Title: 4-Methoxyphenol sulfate

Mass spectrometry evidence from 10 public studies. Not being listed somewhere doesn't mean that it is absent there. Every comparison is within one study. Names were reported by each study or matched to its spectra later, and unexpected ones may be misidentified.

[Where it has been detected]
  blood plasma (Homo sapiens)  8 studies
  blood plasma (Mus musculus)  2 studies
  urine (Homo sapiens)  1 study
  blood plasma (Mus musculus with Plasmodium chabaudi)  1 study

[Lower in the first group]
  obesity without neuropathy vs lean controls [blood plasma of obese adults vs blood plasma of lean adults without neuropathy]: 1.7x (n=43)